Title: PE 18:1_22:1

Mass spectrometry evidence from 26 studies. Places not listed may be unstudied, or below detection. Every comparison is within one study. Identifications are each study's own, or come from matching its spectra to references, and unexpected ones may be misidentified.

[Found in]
* MIA PaCa-2 cells (Homo sapiens)	3 studies
* liver (Mus musculus)	3 studies
* A549 cells (Homo sapiens)	2 studies
* PANC-1 cells (Homo sapiens)	2 studies
* ear skin (Mus musculus)	2 studies
* basal ganglia (Mus musculus)	2 studies
* cerebellum (Mus musculus)	2 studies
* cerebral cortex (Mus musculus)	2 studies
* hippocampus (Mus musculus)	2 studies
* hypothalamus (Mus musculus)	2 studies
* medulla (Mus musculus)	2 studies
* midbrain (Mus musculus)	2 studies
* olfactory bulb (Mus musculus)	2 studies
* pons (Mus musculus)	2 studies
* thalamus (Mus musculus)	2 studies
* Abram cells (Canis lupus familiaris)	1 study
* Angus cells (Canis lupus familiaris)	1 study
* Bliley cells (Canis lupus familiaris)	1 study
* C2 cells (Canis lupus familiaris)	1 study
* CML10C2 cells (Canis lupus familiaris)	1 study
* CML6M cells (Canis lupus familiaris)	1 study
* CMT12 cells (Canis lupus familiaris)	1 study
* CMT27 cells (Canis lupus familiaris)	1 study
* CTAC cells (Canis lupus familiaris)	1 study
* Cindy-HSA cells (Canis lupus familiaris)	1 study
* D17 cells (Canis lupus familiaris)	1 study
* DH82 cells (Canis lupus familiaris)	1 study
* Den-HSA cells (Canis lupus familiaris)	1 study
* Gracie cells (Canis lupus familiaris)	1 study
* HMPOS cells (Canis lupus familiaris)	1 study
* Jones cells (Canis lupus familiaris)	1 study
* McKinley cells (Canis lupus familiaris)	1 study
* Moresco cells (Canis lupus familiaris)	1 study
* Nike cells (Canis lupus familiaris)	1 study
* OS24 cells (Canis lupus familiaris)	1 study
* OSA8 cells (Canis lupus familiaris)	1 study
* PARKS cells (Canis lupus familiaris)	1 study
* SB cells (Canis lupus familiaris)	1 study
* STSA-1 cells (Canis lupus familiaris)	1 study
* Tyler1 cells (Canis lupus familiaris)	1 study
* Tyler2 cells (Canis lupus familiaris)	1 study
* Yamane cells (Canis lupus familiaris)	1 study
* skeletal muscle (Danio rerio)	1 study
* HEK293 cells (Homo sapiens)	1 study
* iPSC-derived cardiomyocytes (Homo sapiens)	1 study
* tongue (Homo sapiens)	1 study
* dedifferentiated liposarcoma cells (Homo sapiens)	1 study
* subcutaneous adipose tissue (Homo sapiens)	1 study
* visceral adipose tissue (Homo sapiens)	1 study
* A375 cells (Homo sapiens)	1 study
* A549 cells (Homo sapiens with Rickettsia parkeri)	1 study
* aortic valve (Homo sapiens)	1 study
* MCF-7 cells (Homo sapiens)	1 study
* T-47D cells (Homo sapiens)	1 study
* Hep3B cells (Homo sapiens)	1 study
* RCC4 cells (Homo sapiens)	1 study
* brain (Mesocricetus auratus)	1 study
* bone marrow-derived macrophages (Mus musculus)	1 study
* lung airways (Mus musculus)	1 study
* liver tumor (Mus musculus)	1 study
* lung (Rattus norvegicus)	1 study

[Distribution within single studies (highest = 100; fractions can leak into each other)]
* Mus musculus: medulla 100, pons 89, cerebellum 61, thalamus 53, down to olfactory bulb 11
* Mus musculus: medulla 100, pons 78, cerebellum 73, thalamus 63, down to olfactory bulb 26

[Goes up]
* doxycycline vs no doxycycline, full-length NRF2 construct, in human A549 lung cancer cells with doxycycline-inducible NRF2 shRNA and rescue construct: 1.5× (n=4)
* TLR2 ligand (48 h) vs untreated, in bone marrow-derived macrophages from male C57BL/6J mice: 1.9× (n=4)
* TLR7 ligand (48 h) vs untreated, in bone marrow-derived macrophages from male C57BL/6J mice: 1.5× (n=4)
* TLR9 ligand (48 h) vs untreated, in bone marrow-derived macrophages from male C57BL/6J mice: 2× (n=4)
* TLR9 ligand (24 h) vs untreated, in bone marrow-derived macrophages differentiated in culture from C57BL/6J mice: 1.5× (n=4)
* TLR2 ligand (48 h) vs untreated, in bone marrow-derived macrophages differentiated in culture from C57BL/6J mice: 1.7× (n=4)
* TLR7 ligand (48 h) vs untreated, in bone marrow-derived macrophages differentiated in culture from C57BL/6J mice: 1.8× (n=4)
* TLR9 ligand (48 h) vs untreated, in bone marrow-derived macrophages differentiated in culture from C57BL/6J mice: 1.7× (n=4)
* oleic acid (24 h) vs basal medium, in wild-type PNPLA3 cells, in human Hep3B cells expressing wild-type PNPLA3: 4.2× (n=12)
* oleic acid (24 h) vs basal medium, in PNPLA3(I148M) cells, in human Hep3B cells expressing PNPLA3(I148M): 6.3× (n=12)

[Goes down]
* TLR4 ligand plus interferon-gamma vs untreated, in IFNAR knockout cells, in bone marrow-derived macrophages from C57BL/6J mice, IFNAR knockout: quantified only in untreated (n=4)
* Spade vs wild type at 10 weeks, in ear skin of mice at 10 weeks of age: 1.5× (n=3)
* giredestrant (7 days) vs DMSO, in human MCF-7 breast cancer cells: 1.9× (n=4)
* giredestrant (14 days) vs DMSO, in human MCF-7 breast cancer cells: 2.1× (n=4)
* giredestrant (1 nM, 7 days) vs DMSO, in human MCF-7 breast cancer cells: 2× (n=4)
* giredestrant plus palbociclib (7 days) vs DMSO, in human MCF-7 breast cancer cells: 2.4× (n=4)
* giredestrant (1 nM, 7 days) vs DMSO, in human T-47D breast cancer cells: 1.8× (n=4)
* giredestrant plus palbociclib (7 days) vs DMSO, in human T-47D breast cancer cells: 2.1× (n=4)

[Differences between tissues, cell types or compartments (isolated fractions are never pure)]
* cerebellum vs cerebral cortex, both 16 weeks old, in Mus musculus: 2.6× higher (n=16)
* cerebellum vs cerebral cortex, in brain regions of 92-week-old wild-type C57BL/6N mice: 1.8× higher (n=16)